== CHLRE_12g529400v5, 40S ribosomal protein S27, Chlamydomonas reinhardtii ==

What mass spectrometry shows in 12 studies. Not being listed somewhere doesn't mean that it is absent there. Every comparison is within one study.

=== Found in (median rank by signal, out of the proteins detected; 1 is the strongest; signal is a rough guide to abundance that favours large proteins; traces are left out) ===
• cultured cells: no. 370 of 2600 (11 studies, middle half 270 to 480)

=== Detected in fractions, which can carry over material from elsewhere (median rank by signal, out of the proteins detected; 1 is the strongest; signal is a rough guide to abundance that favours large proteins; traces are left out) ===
• cultured cells, nucleus: no. 130 of 460 (1 study)

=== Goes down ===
• very low CO2 (24 h) vs high CO2, in wild type [Chlamydomonas reinhardtii CC-4349 cells grown photoautotrophically]: 2.1× (n=6)